## Chlorocebus sabaeus DCAF13, DDB1 and CUL4 associated factor 13 [A0A0D9RHJ1]

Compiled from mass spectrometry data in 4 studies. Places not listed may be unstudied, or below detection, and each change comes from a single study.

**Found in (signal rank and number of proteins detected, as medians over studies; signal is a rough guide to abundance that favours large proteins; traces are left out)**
- Vero E6 cells | #1800 of 5100 (2 studies, 1100 to 2400)
- COS-7 cells | #3200 of 7900 (1 study)
- Vero E6 cells (Chlorocebus sabaeus with Severe acute respiratory syndrome coronavirus 2) | #2500 of 4400 (3 studies, 570 to 2900)